Slc47a2 – Multidrug and toxin extrusion protein 2 in Mus musculus

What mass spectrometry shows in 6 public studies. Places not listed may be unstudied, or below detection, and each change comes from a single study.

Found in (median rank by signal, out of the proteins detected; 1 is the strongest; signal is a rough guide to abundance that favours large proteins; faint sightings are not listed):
* testis	no. 3600 of 8400 (3 studies, 3300 to 5700)
* round spermatids	no. 3300 of 7000 (1 study)
* sperm	no. 2600 of 3800 (2 studies, 1800 to 3300)

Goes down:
* sorted male germ cells from mouse testis | round spermatids vs late diplotene spermatocytes | 1.8× (n=3)